# A0A8D0ZEE2 – Solute carrier family 25 member 11, Sus scrofa

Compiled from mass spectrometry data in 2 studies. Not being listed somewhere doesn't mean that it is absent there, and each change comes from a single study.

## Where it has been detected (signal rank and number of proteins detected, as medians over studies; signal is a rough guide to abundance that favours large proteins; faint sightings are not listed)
- heart; #190 of 1400 (1 study)
- vocal fold; #230 of 1600 (1 study)
- small intestine submucosa; #840 of 1300 (1 study)